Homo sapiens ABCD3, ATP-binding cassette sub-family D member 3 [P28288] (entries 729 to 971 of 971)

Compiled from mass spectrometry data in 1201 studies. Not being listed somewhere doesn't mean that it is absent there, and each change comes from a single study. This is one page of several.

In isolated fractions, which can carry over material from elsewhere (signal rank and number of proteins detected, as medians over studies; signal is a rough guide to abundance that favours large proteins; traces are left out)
- foreskin fibroblasts, nucleus	no. 430 of 4500 (1 study)
- KOPN-8 cells, cell surface	no. 300 of 2100 (1 study)
- cerebral cortex, sarkosyl-insoluble fraction	no. 280 of 1800 (1 study)
- REH cells, cell surface	no. 320 of 2300 (1 study)
- BEL-1 cells, cell surface	no. 330 of 2300 (1 study)
- Huh7 cells, nucleus	no. 470 of 4200 (1 study)
- Huh7 cells, polysomes (Homo sapiens with Dengue virus)	no. 210 of 880 (1 study)
- BV-173 cells, cell surface	no. 360 of 2500 (1 study)
- adipocytes, mitochondria	no. 330 of 2000 (1 study)
- EBV B lymphoblastoid cells, cell surface	no. 380 of 2700 (1 study)
- Huh7 cells, polysomes	no. 230 of 990 (1 study)
- U2OS cells, mitochondria	no. 350 of 2100 (1 study)
- fibroblasts, organelles	no. 630 of 6700 (1 study)
- SEM cells, cell surface	no. 410 of 2400 (1 study)
- IMR-90 cells, insoluble fraction	no. 740 of 7300 (1 study)
- HCT116 cells, membranes	no. 480 of 3100 (2 studies, 380 to 590)
- fibroblasts, organelles (Homo sapiens with Murine respirovirus)	no. 740 of 6700 (1 study)
- iPSC-derived cardiac fibroblast matrix, decellularized extracellular matrix	no. 690 of 5700 (1 study)
- HEK293F cells, microsomes	no. 570 of 3500 (1 study)
- PC-3 cells, membranes	no. 670 of 4600 (1 study)
- ARH-77 cells, cell surface	no. 500 of 2500 (1 study)
- pancreatic cancer cell lines, nucleus	no. 540 of 2800 (1 study)
- RT4 cells, amyloid fraction	no. 370 of 1300 (1 study)
- NB-EBC1 cells, plasma membrane	no. 730 of 5000 (1 study)
- kidney tubulointerstitium, extracellular matrix-enriched fraction	no. 430 of 1500 (1 study)
- dermal fibroblasts, extracellular matrix	no. 410 of 1400 (1 study)
- engineered vascular tissue, ECM-enriched extract (guanidine)	no. 970 of 7800 (1 study)
- HAP1 cells, mitochondria	no. 590 of 2700 (1 study)
- rhabdomyosarcoma cells, membranes	no. 750 of 4500 (1 study)
- A549 cells, nucleus	no. 450 of 1500 (1 study)
- HEK293F cells, sucrose cushion pellet	no. 520 of 2000 (1 study)
- virions (Human betaherpesvirus 5 with Homo sapiens)	no. 520 of 1800 (1 study)
- L363 cells, cell surface	no. 670 of 3000 (1 study)
- kidney tubulointerstitium, cellular fraction	no. 560 of 2000 (1 study)
- glomerulus, cellular fraction	no. 620 of 2300 (1 study)
- HCT116 cells, nucleus	no. 770 of 3500 (3 studies, 240 to 1000)
- MDA-MB-231 cells, nucleus	no. 900 of 4600 (1 study)
- cerebral cortex, synaptoneurosomes	no. 970 of 5400 (1 study)
- myoblasts, membranes	no. 730 of 3000 (1 study)
- fibroblasts, nucleus	no. 1100 of 6600 (1 study)
- HEK293 cells, polysome fractions 11-20	no. 650 of 2300 (1 study)
- fibroblasts, nucleus (Homo sapiens with Murine respirovirus)	no. 1100 of 6600 (1 study)
- BEAS-2B cells, nucleus	no. 830 of 3600 (1 study)
- angular gyrus, sarkosyl-insoluble fraction	no. 1300 of 7500 (1 study)
- RPMI 8226 cells, cell surface	no. 780 of 2900 (2 studies, 620 to 940)
- K562 cells, mitochondria	no. 820 of 3100 (1 study)
- K562 cells, mitochondria insoluble fraction	no. 770 of 2700 (1 study)
- HEK293T cells, extracellular vesicles	no. 970 of 4200 (1 study)
- U2OS cells, mitochondria-enriched membranes	no. 950 of 3900 (1 study)
- engineered vascular tissue, soluble extract	no. 1400 of 8100 (1 study)
- NCCIT cells, membranes	no. 950 of 3400 (1 study)
- HEK293 cells, soluble fraction	no. 1100 of 4300 (1 study)
- U2OS cells, chromatin	no. 1100 of 4100 (2 studies, 830 to 1300)
- HEK293 cells, nucleoplasm	no. 1100 of 4000 (1 study)
- HEK293 cells, Sarkosyl-soluble fraction	no. 980 of 3300 (1 study)
- NLF cells, plasma membrane	no. 1100 of 4300 (1 study)
- spinal cord, synaptoneurosomes	no. 1300 of 5500 (1 study)
- LAPC-4 cells, extracellular vesicles	no. 1300 of 5600 (1 study)
- HEK293F cells, cytoplasm	no. 1400 of 5700 (1 study)
- K562 cells, NP-40-soluble fraction	no. 1300 of 5400 (1 study)
- IMR-5 cells, plasma membrane	no. 1300 of 4500 (1 study)
- cerebral cortex, microvessels	no. 1500 of 6100 (1 study)
- neuroblastoma xenograft, plasma membrane	no. 1400 of 4500 (1 study)
- SK-N-BE(2)-C cells, plasma membrane	no. 1400 of 4900 (1 study)

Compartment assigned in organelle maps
- peroxisome	U2OS cells, Flp-In 293 cells, MRC-5 cells, fibroblasts, liver, HEK293 cells, SGBS adipocytes, THP-1 cells, iNeurons, iPSC-CMs, CFBE41o- cells

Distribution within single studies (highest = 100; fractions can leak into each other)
- biliary tract cancer cell lines 100, liver cancer cell lines 88, central nervous system cancer cell lines 80, stomach cancer cell lines 71, down to haematopoietic and lymphoid cancer cell lines 30
- RERF-LC-KJ cells 100, ABC-1 cells 32, PC-3 cells 12
- HCC70 cells 100, HCC1937 cells 76, SK-BR-3 cells 71, HCC1954 cells 53, down to MCF7 cells 42
- HCC1419 cells 100, HCC38 cells 75, BT-20 cells 74, CAL-51 cells 67, down to HCC1143 cells 45
- hepatocytes 100, hepatic stellate cells 10, Kupffer cells 7, liver sinusoidal endothelial cells 3
- foreskin fibroblasts 100, embryoid bodies 60, induced pluripotent stem cells 55
- HT-29 cells 100, RKO cells 93, induced pluripotent stem cells 53
- TOM-1 cells cell surface 100, SUP-B15 cells cell surface 88, RS4;11 cells cell surface 76, REH cells cell surface 74, down to SEM cells cell surface 47
- ML-2 cells 100, Kasumi-1 cells 88, ME-1 cells 87, HL-60 cells 72, down to MM1 cells 30
- HPB-ALL cells 100, P12-ICHIKAWA cells 76, RPMI-8402 cells 75, MOLT-4 cells 75, down to COG-LL-394h cells 31
- SU.86.86 cells 100, KYSE-270 cells 94, TT cells 81, COR-L24 cells 33
- iPSC-derived endothelial cells 100, induced pluripotent stem cells 61, HUVEC 38
- fractions of trophectoderm stem cells: nanovesicles 100, whole 45
- PLC/PRF/5 cells 100, HuH-1 cells 62, Huh7 cells 59, HuH-6 cells 59, down to PH5CH hepatocytes 19
- A431 cells 100, Jurkat cells 29, LPS141 cells 28, SK-MEL-2 cells 23, down to MCF7 cells 11
- AsPC-1 cells 100, MIA PaCa-2 cells 61, PANC-1 cells 57, HPAC cells 55, down to SW1990 cells 41
- GAMG cells 100, HepG2 cells 93, HEK293 cells 88, A549 cells 86, down to MCF7 cells 11
- PLC/PRF/5 cells 100, HuH-1 cells 62, Huh7 cells 59, Huh-6 cells 59, down to PH5CH-LTm cells 14
- GIN8 cells 100, astrocytes 78, GIN28 cells 55, GIN31 cells 39
- KURAMOCHI cells 100, IGROV1 cells 97, SK-OV-3 cells 88, JHOC-5 cells 87, down to A2780 cells 45
- NOMO-1 cells 100, MOLM-16 cells 70, K562 cells 44
- MDA-MB-231 cells 100, BT-549 cells 43, MCF10A cells 41
- terminal ileum 100, proximal colon 54, distal colon 42
- fractions of HEK293T cells: REEP5-positive ER membrane vesicles 100, microsomes 46, whole 34
- fractions of HEK293T cells: SEC61b-positive ER membrane vesicles 100, microsomes 62, whole 23
- fractions of MDA-MB-231 cells: motile vesicles 100, blebbisomes 60, large extracellular vesicles 47, small extracellular vesicles 1

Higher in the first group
- PeS-9 (4 µM, 48 h) vs DMSO vehicle [human 22Rv1 prostate cancer cells]: 2× (n=3)
- ITM2B knockdown vs control [migrasomes purified from human 786-O renal carcinoma cells]: 1.7× (n=3)
- 3D culture vs 2D adherent culture, control shGFP cells [human A673 Ewing sarcoma cells]: 1.4× (n=3)
- adrenocortical tumour vs normal adrenal tissue [adrenal gland tissue from children]: 1.6× (n=32)
- TGS1 knockdown vs control shRNA [human acute myeloid leukaemia cells]: 1.8× (n=3)
- osteogenic induction for 14 days vs growth medium (day 0), mock control cells [human ASC/TERT1 adipose-derived mesenchymal stem cells carrying an empty vector]: 2.1× (n=3)
- EBV infection (4 days) vs uninfected [primary B cells isolated from human peripheral blood and cultured]: 1.4× (n=3)
- EBV infection (7 days) vs uninfected [primary B cells isolated from human peripheral blood and cultured]: 1.4× (n=3)
- EBV infection (14 days) vs uninfected [primary B cells isolated from human peripheral blood and cultured]: 1.4× (n=3)
- EBV infection (28 days) vs uninfected [primary B cells isolated from human peripheral blood and cultured]: 1.6× (n=3)
- chronic granulomatous disease vs healthy [purified blood neutrophil granulocytes from humans]: 1.7× (n=5)
- adipogenic differentiation (14 days) vs undifferentiated [human bone marrow-derived mesenchymal stromal cells expanded in culture]: 2.6× (n=5)
- triple-negative breast tumor vs matched adjacent non-tumor tissue [surgically resected breast tissue from patients with triple-negative breast cancer]: 1.9× (n=9)
- cortical organoids (IDMA medium) vs undifferentiated iPSCs [10-week cortical organoids differentiated from human induced pluripotent stem cells vs human induced pluripotent stem cells (UCLiOO017-A-1 line)]: 1.9× (n=3)
- cortical organoids (BrainPhys medium) vs undifferentiated iPSCs [10-week cortical organoids differentiated from human induced pluripotent stem cells vs human induced pluripotent stem cells (UCLiOO017-A-1 line)]: 2.2× (n=3)
- 60 days of differentiation vs undifferentiated stem cells [human neocortex-derived neuroepithelial stem cell cultures]: 1.7× (n=3)
- 90 days of differentiation vs undifferentiated stem cells [human neocortex-derived neuroepithelial stem cell cultures]: 1.5× (n=3)
- rosiglitazone vs solvent control [adipocytes differentiated in culture from stromal vascular fraction cells of human subcutaneous adipose tissue]: 1.7× (n=7)
- neoplastic parenchyma vs histologically healthy acinar parenchyma [microdissected parenchymal regions of pancreas from pancreatic ductal adenocarcinoma patients]: 2.6× (n=9)
- day 12 of HC3X differentiation vs day 0 undifferentiated [human induced pluripotent stem cells undergoing hepatogenic differentiation]: 4.3× (n=4)
- day 20 of HC3X differentiation vs day 0 undifferentiated [human induced pluripotent stem cells undergoing hepatogenic differentiation]: 5.1× (n=4)
- narciclasine (24 h) vs DMSO [human HMC3 microglial cells]: 1.5× (n=3)
- ionizing radiation-induced senescence vs proliferating cells [human hTERT RPE-1 retinal pigment epithelial cells]: 1.8× (n=4)
- MERS-CoV infection (24 h) vs mock [human Huh7 hepatoma cells]: 1.5× (n=3)
- Inflachromene (5 days) vs untreated [proliferative early-passage human IMR90 lung fibroblasts]: 1.5× (n=3)
- induced hepatocytes vs iPSCs, both control [induced hepatocytes differentiated from human iPSCs in culture vs human induced pluripotent stem cells]: 2.6× (n=5)
- Ngn2-induced neurons (18 days) vs hiPSCs [human hiPSC-derived Ngn2-induced neurons vs human hiPSCs]: 2.1× (n=2)
- day 1 vs day 0 of neuronal differentiation [H9 human embryonic stem cells differentiating into induced neurons by NGN2 induction]: 1.4× (n=2)
- day 2 vs day 0 of neuronal differentiation [H9 human embryonic stem cells differentiating into induced neurons by NGN2 induction]: 1.6× (n=2)
- ATG12 knockout vs wild type [day-12 induced neurons derived from human H9 embryonic stem cells]: 1.3× (n=4)
- ATG12 knockout vs wild type [human H9 embryonic stem cell-derived induced neurons at day 20 of differentiation]: 1.5× (n=4)
- day 60 vs day 5 of maturation, wild type [human iPSC-derived cardiomyocytes]: 3.1× (n=3)
- day 60 vs day 5 of maturation, cTnC D65A mutant [human iPSC-derived cardiomyocytes]: 3.2× (n=3)
- iPSC-derived endothelial cells (day 21) vs undifferentiated iPSCs [human iPSC-derived endothelial cells vs human induced pluripotent stem cells]: 1.7× (n=3)
- day 17 of differentiation vs day 0 [human induced pluripotent stem cells differentiated into keratinocytes in culture]: 2.3× (n=5)
- day 5 vs day 0 of doxycycline-induced NGN3 differentiation [human NGN3-inducible iPSC-derived neurons (NGN3m line) differentiated in culture]: 1.7× (n=3)
- day 4 of differentiation vs day 0 iPSCs [human Ff-I01 iPSCs differentiated into hepatocyte-like cells in 2D culture]: 1.4× (n=2)
- day 7 of differentiation vs day 0 iPSCs [human Ff-I01 iPSCs differentiated into hepatocyte-like cells in 2D culture]: 1.4× (n=3)
- day 11 of differentiation vs day 0 iPSCs [human Ff-I01 iPSCs differentiated into hepatocyte-like cells in 2D culture]: 1.7× (n=3)
- day 13 of differentiation vs day 0 iPSCs [human Ff-I01 iPSCs differentiated into hepatocyte-like cells in 2D culture]: 3.7× (n=3); this study has 2 more such comparisons
- differentiation day 4 (96 h) vs proliferating myoblasts (day -1) [immortalized human KM155C25 skeletal muscle satellite cells]: 1.4× (n=3)
- hepatocellular carcinoma vs intrahepatic cholangiocarcinoma on normal liver [fresh-frozen tumour tissue from patients with liver or bile duct cancers]: 2.6× (n=6)
- apalutamide-resistant vs parental [human LNCaP prostate cancer cells grown as 3D organoids in matrix]: 1.5× (n=4)
- compound T (48 h) vs DMSO [human LNCaP cells]: 1.7× (n=3)
- CL1-5 cell line vs CL1-0 cell line [membrane proteins from human lung adenocarcinoma cell lines]: 2× (n=3)
- long-term estrogen deprivation vs parental regular medium [human MCF7 breast cancer cells]: 1.8× (n=3)
- palbociclib (7 days) vs DMSO, serum-free medium for the last 24 h [human MDA-MB-231 breast cancer cells]: 1.4× (n=3)
- MDA-MB-231 triple-negative breast cancer cells vs non-tumorigenic MCF-10A cells [human MDA-MB-231 breast cancer cells vs human MCF-10A breast epithelial cells]: 2.4× (n=9)
- DOT1L inhibitor vs DMSO [human OCI-Ly8 diffuse large B cell lymphoma cells]: 20× (n=4)
- acinar cell carcinoma vs normal [formalin-fixed paraffin-embedded pancreas tissue from people]: 2.2× (n=9)
- pancreatic ductal adenocarcinoma vs normal [formalin-fixed paraffin-embedded pancreas tissue from people]: 1.9× (n=9)
- JWJ-01-306 (5 days) vs DMSO [human pancreatic ductal adenocarcinoma cells]: 1.5× (n=3)
- day 59 duct-like organoids vs day 13 pancreatic progenitors [pancreatic cells differentiated in vitro from human embryonic stem cell line HUES8]: 1.9× (n=3)
- 500 nM brequinar (7 days) vs DMSO [human PaTu-8902 pancreatic cancer cells]: 1.4× (n=3)
- 5 uM brequinar (7 days) vs DMSO [human PaTu-8902 pancreatic cancer cells]: 1.5× (n=3)
- 5 uM brequinar (24 h) vs DMSO [human PaTu-8988T pancreatic cancer cells]: 1.3× (n=3)
- day 8 vs day 0 of neuronal induction, 2D culture [human ReNcell neural stem cells differentiated into neurons]: 1.9× (n=2)
- day 18 vs day 0 of neuronal induction, 2D culture [human ReNcell neural stem cells differentiated into neurons]: 1.9× (n=2)
- day 3 vs day 0 of neuronal induction, 3D culture [human ReNcell neural stem cells differentiated into neurons]: 1.4× (n=2)
- day 8 vs day 0 of neuronal induction, 3D culture [human ReNcell neural stem cells differentiated into neurons]: 1.5× (n=2)
- day 18 vs day 0 of neuronal induction, 3D culture [human ReNcell neural stem cells differentiated into neurons]: 1.7× (n=2)
- palbociclib 6 days vs 2 days [human RPE1 cells arrested in G1 with palbociclib]: 1.5× (n=3)
- FT671 vs DMSO, undifferentiated [human SH-SY5Y neuroblastoma cells]: 2.1× (n=3)
- VZV infection (48 h) vs uninfected [human SK-N-BE2 neuroblastoma cells]: 1.5× (n=12)
- VZV infection (30 h) vs uninfected [human SK-N-BE2 neuroblastoma cells]: 1.6× (n=4)
- oxaliplatin vs untreated, both with scramble siRNA [human SW620 colorectal cancer cells]: 2× (n=3)
- oxaliplatin vs untreated, both with OGT knockdown [human SW620 colorectal cancer cells]: 2.3× (n=3)
- chronic vs acute stimulation at day 6 [in vitro stimulated primary human T cells]: 1.8× (n=3)
- chronic vs acute stimulation at day 8 [in vitro stimulated primary human T cells]: 1.8× (n=3)
- Semliki Forest virus infection vs mock [human THP-1 cells]: 1.7× (n=4)
- PMA-differentiated M0 macrophages vs undifferentiated THP-1 monocytes [PMA-differentiated human THP-1 macrophages vs human THP-1 cells]: 1.7× (n=3)

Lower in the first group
- ulcerative colitis affected area vs control [ascending colon biopsies from pediatric patients]: 3.2× (n=30)
- HIV-1 and SARS-CoV-2 co-infection vs mock [primary human brain astrocytes cultured from healthy cortical tissue]: 1.4× (n=3)
- 24 h after induction vs uninduced, both DMSO vehicle [chromatin fraction of human BLaER1 cells]: 2.6× (n=3)
- primary colorectal carcinoma vs normal adjacent mucosa [colon tissue of patients with metastatic colorectal cancer]: 2.4× (n=4)
- Barrett's esophagus vs normal esophagus [esophageal biopsies from humans]: 1.9× (n=5)
- doxycycline-induced EWSR1-FLI1 knockdown vs untreated [human EW-1 Ewing sarcoma cells with doxycycline-inducible EWSR1-FLI1 shRNA]: 1.5× (n=3)
- IFNα2a vs untreated, in USP18 knockout [human HAP1 cells]: 1.6× (n=3)
- 15 µM BI8626 (24 h) vs DMSO vehicle [human HEK293T cells]: 1.7× (n=4)
- LYSET knockout vs wild type [lysosomes purified from human HEK293T cells]: 2.8× (n=3)
- 25 µM mitragynine (24 h) vs DMSO vehicle [human HT-29 colorectal adenocarcinoma cells]: 2× (n=5)
- poliovirus (4 h) vs mock [polysomes isolated from human Huh7 cells]: 1.9× (n=3)
- iPSC 201B7 vs parental dermal fibroblasts [human induced pluripotent stem cells 201B7 vs human dermal fibroblasts HDF1388 in culture]: 1.5× (n=3)
- chronic BRAF-inhibitor resistant vs parental, both DMSO-treated [human K029A melanoma cells]: 1.3× (n=3)
- PMA vs untreated, in SNORD127-inactivated cells [human K562 cells with SNORD127 gene inactivated]: 1.7× (n=3)
- PMA vs untreated, in SNORD98-inactivated cells [human K562 cells with SNORD98 gene inactivated]: 1.7× (n=4)
- PMA vs untreated, in SNORD91A-inactivated cells [human K562 cells with SNORD91A gene inactivated]: 1.7× (n=4)
- chromophobe renal cell carcinoma tumour vs adjacent healthy kidney tissue [adjacent non-tumour kidney tissue from patients with chromophobe renal cell carcinoma]: quantified only in healthy kidney (n=10)
- day 34 vs day 22 of differentiation [kidney organoids differentiated from human induced pluripotent stem cells]: 2.3× (n=3)
- hepatocellular carcinoma tumor vs adjacent non-tumor tissue [liver tissue from patients with hepatocellular carcinoma]: 1.6× (n=124)
- hepatocellular carcinoma tumor vs matched adjacent non-tumor tissue [liver tissue of hepatocellular carcinoma patients]: 1.8× (n=8)
- lymphocyte-rich hepatocellular carcinoma vs adjacent normal tissue [formalin-fixed paraffin-embedded liver tissue from patients with hepatocellular carcinoma]: 1.8× (n=13)
- severe alcohol-related hepatitis vs alcohol-related cirrhosis [RIPA-insoluble protein fraction of human liver tissue]: 2.9× (n=11)
- squamous cell carcinoma vs adenocarcinoma [early-stage non-small cell lung cancer tumours]: 1.3× (n=32)
- FGF2 (24 h) vs control [human MCF-7 breast cancer cells]: 1.6× (n=3)
- co-culture with neural progenitor cells vs spheroids alone [human MCF-7 breast cancer cells FACS-sorted from 3D spheroids]: 1.7× (n=4)
- doxycycline-induced EWSR1-FLI1 knockdown vs untreated [human MHH-ES-1 Ewing sarcoma cells with doxycycline-inducible EWSR1-FLI1 shRNA]: 1.6× (n=3)
- E14 (1 µM, 18 h) vs DMSO [human MM.1S multiple myeloma cells]: 2.2× (n=4)
- doxycycline-induced CDS2 knockout vs DMSO vehicle [human OMM2.5 uveal melanoma cells expressing Cas9 with a doxycycline-inducible CDS2 sgRNA]: 1.6× (n=3)
- 100 nM IMP1088 for 18 h vs DMSO [membrane proteins enriched by Triton X-114 phase separation from human P493-6 cells]: 2× (n=4)
- 50 nM IMP1088 for 18 h vs DMSO [membrane protein fraction (Triton X-114 detergent phase) of human SHEP21N neuroblastoma cells]: 2.1× (n=3)
- retinoic acid (7 days) vs vehicle [human SH-SY5Y neuroblastoma cells]: 1.7× (n=3)
- differentiated vs undifferentiated, wild type [human SH-SY5Y neuroblastoma cells]: 1.5× (n=3)
- CDS2 knockout vs control sgRNA [human SK-MEL-2 melanoma cells]: 1.6× (n=4)
- 500 nM decitabine vs untreated [human SKOV3-IP1 ovarian cancer cells]: 1.7× (n=3)
- CPSF6 knockdown vs non-silencing control, both at 37 °C [human U-2 OS osteosarcoma cells]: 1.5× (n=4)
- CPSF6 knockdown vs non-silencing control, both at 39 °C [human U-2 OS osteosarcoma cells]: 1.6× (n=4)
- 32 °C vs 37 °C in non-silencing control cells [human U-2 OS osteosarcoma cells]: 2× (n=4)
- H2O2 (60 min) vs untreated [chromatin fraction of human U2OS cells]: 1.7× (n=4)

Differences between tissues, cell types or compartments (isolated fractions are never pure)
- late vs early endosomes, infected without amphotericin B [Homo sapiens A549 cells]: 2.5× lower (n=3)
- density fraction 7 (mitochondria-enriched EVs) vs fraction 4 (endo-lysosomal-enriched EVs) [extracellular vesicles isolated by density gradient from postmortem brain tissue of individuals with Alzheimer's disease]: 3.5× higher (n=8)
- immune-enriched vs tumor-enriched cellular neighborhood [archival FFPE triple-negative breast cancer tissue, laser-microdissected cellular neighborhoods]: 1.6× lower (n=4)
- membrane/organelle fraction vs cytosol, resting cells [Homo sapiens CD4+ T cells]: 3× higher (n=3)
- cortical plate vs ventricular zone [microdissected layers of human developing neocortex]: 3.8× lower (n=4, technical repeats)
- nucleus vs cytoplasm in mock-infected cells [Homo sapiens cultured cells]: 3.8× higher (n=4)
- embryonic stem cells vs foreskin fibroblasts [Homo sapiens]: 2.6× lower (n=3)
- FOXJ1-positive vs FOXJ1-negative epithelium [laser-microdissected epithelial cells from human fallopian tube lesions and high-grade serous carcinoma]: 1.9× higher (n=25)
- fibroblasts vs embryonic stem cells [Homo sapiens]: 2.9× higher (n=3)
- fibroblasts vs iPSCs [Homo sapiens]: 1.8× higher (n=3)
- foreskin fibroblasts vs H9 embryonic stem cells [Homo sapiens]: 1.3× higher (n=3)
- foreskin fibroblasts vs HS980 embryonic stem cells [Homo sapiens]: 1.6× higher (n=3)
- nuclear vs cytoplasmic fraction, mock-infected [Homo sapiens foreskin fibroblasts]: 12× higher (n=3)
- plasma membrane vs crude membrane in HBMEC/ciB cells [Homo sapiens HBMEC/ciB cells]: 1.6× lower (n=3)
- HBMEC/ciB vs hCMEC/D3 plasma membrane [Homo sapiens plasma membrane]: 1.7× lower (n=3)
- HCT116 vs HCT15 cells, both with BSA vehicle [Homo sapiens]: 1.6× lower (n=6)
- microsomes vs cell lysate [human HEK293T cells expressing cleavable epitope-tagged REEP5]: 1.4× higher (n=3)
- microsomes vs cell lysate [human HEK293T cells expressing cleavable epitope-tagged SEC61b]: 2.4× higher (n=3)
- hepatic stellate cells vs hepatocytes [Homo sapiens]: 9.7× lower (n=3)
- HepG2 cells vs PH5CH hepatocytes [Homo sapiens]: 2.7× higher (n=3)
- HT-29 cells vs iPSCs [Homo sapiens]: 1.9× higher (n=3)
- neurites vs somata, wild-type ZNF804A [Homo sapiens iPSC-derived cortical neurons]: 14× lower (n=5)
- KURAMOCHI vs NIHOVCAR3 cells [Homo sapiens]: 1.9× higher (n=6)
- CD44-negative GLAST-negative oligodendrocyte-like cells vs CD44-positive GLAST-positive astrocyte-like cells [sorted cells of the IDH1-mutant astrocytoma-derived line LGG275 after growth factor withdrawal]: 3× lower (n=3)
- liver sinusoidal endothelial cells vs hepatocytes [Homo sapiens]: 29× lower (n=3)
- MoVes vs small EVs [extracellular vesicles from human MDA-MB-231 breast cancer cells]: 66× higher (n=3)
- hSYN1::dTomato+ neurons vs SOX2::EGFP+ progenitors at day 40 [Homo sapiens]: 1.5× lower (n=3)
- hSYN1::dTomato+ neurons vs SOX2::EGFP+ progenitors at day 60 [Homo sapiens]: 1.6× lower (n=3)
- hSYN1::dTomato+ neurons vs SOX2::EGFP+ progenitors at day 90 [Homo sapiens]: 1.5× lower (n=3)
- hSYN1::dTomato+ neurons vs SOX2::EGFP+ progenitors at day 120 [Homo sapiens]: 1.5× lower (n=3)
- ductal organoids vs exocrine tissue [Homo sapiens]: 5.3× higher (n=2)
- islets vs exocrine tissue, non-pregnant [Homo sapiens]: 1.6× higher (n=6)
- stroma vs tumor epithelium [Homo sapiens]: 6.7× lower (n=15)
- RKO cells vs iPSCs [Homo sapiens]: 1.8× higher (n=3)
- SCC-25 cells vs HSC-6 cells [Homo sapiens]: 4.3× higher (n=3)
- skull vs pelvis [Homo sapiens]: 1.7× lower (n=15)
- extruded nanovesicles vs whole cell lysate [Homo sapiens trophectoderm stem cells]: 2× higher (n=5)

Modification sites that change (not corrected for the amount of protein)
- K260 ubiquitination (GlyGly-Lys) (P28288): SARS-CoV-2 infection (24 h) vs mock [human A549-ACE2 cells]: 2× higher (n=4)
- S40 phosphorylation (P28288): copanlisib (24 h) vs vehicle control (24 h) [human pancreatic ductal adenocarcinoma cells]: 2.8× lower (n=3)
- S40 phosphorylation (P28288): copanlisib plus subasumstat (24 h) vs vehicle control (24 h) [human pancreatic ductal adenocarcinoma cells]: 2× lower (n=3)
- S40 phosphorylation (P28288): 1 day vs 0 min of differentiation [human pluripotent stem cells differentiating into cerebral organoids]: 1.5× lower (n=4)
- S40 phosphorylation (P28288): 4 days vs 0 min of differentiation [human pluripotent stem cells differentiating into cerebral organoids]: 2.1× lower (n=4)
- S40 phosphorylation (P28288): 8 days vs 0 min of differentiation [human pluripotent stem cells differentiating into cerebral organoids]: 2.3× lower (n=4)